== FKBP1A (Peptidyl-prolyl cis-trans isomerase FKBP1A) in Bos taurus ==

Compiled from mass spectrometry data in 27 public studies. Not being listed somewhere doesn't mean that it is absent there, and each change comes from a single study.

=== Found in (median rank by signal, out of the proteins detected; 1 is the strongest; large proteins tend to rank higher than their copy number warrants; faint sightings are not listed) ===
myoblasts: rank 47 of 4800 (1 study)
soft palate epithelial cells (Bos taurus with Foot-and-mouth disease virus): rank 97 of 2400 (1 study)
vitreous humor: rank 160 of 1200 (1 study)
testis: rank 430 of 4400 (1 study)
longissimus thoracis muscle: rank 180 of 600 (1 study)
skeletal muscle: rank 180 of 580 (2 studies, 95 to 260)
milk somatic cells: rank 300 of 1500 (1 study)
foodcrust: rank 120 of 230 (1 study)
sperm: rank 440 of 2000 (2 studies, 230 to 650)
cumulus cells: rank 530 of 2100 (1 study)
cerebral cortex: rank 420 of 1200 (1 study)
anterior pituitary: rank 750 of 3800 (1 study)
milk: rank 260 of 400 (1 study)
submandibular gland: rank 950 of 3100 (1 study)
rumen epithelium: rank 1200 of 3000 (1 study)
kidney: rank 1700 of 5200 (1 study)
blastocyst: rank 1200 of 2300 (1 study)
endometrial epithelial cells: rank 1000 of 1700 (1 study)
granulosa cells: rank 1700 of 4100 (1 study)
embryo: rank 1200 of 1700 (1 study)
arcuate nucleus: rank 2100 of 4300 (1 study)

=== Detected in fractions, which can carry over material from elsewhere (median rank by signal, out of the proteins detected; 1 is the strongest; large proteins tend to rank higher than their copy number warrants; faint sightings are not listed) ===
lens cortex, soluble fraction: rank 90 of 710 (1 study)
milk, extracellular vesicles: rank 120 of 490 (1 study)
heart, mitochondria: rank 530 of 3500 (1 study)

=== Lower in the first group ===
conventional differentiation medium vs undifferentiated myoblasts in myoblast medium [primary bovine myoblast lines derived from skeletal muscle and expanded in culture]: 1.6× (n=2)

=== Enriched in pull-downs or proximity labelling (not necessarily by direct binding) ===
anti-alpha4s pull-down vs OX8 control antibody pull-down [immunoprecipitates from bovine testis]: 8.8× (n=4)

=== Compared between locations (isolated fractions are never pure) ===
outer cortex region 2 vs inner cortex [insoluble fraction of lens cortex fiber cells from bovine lenses]: 2.4× lower (n=4)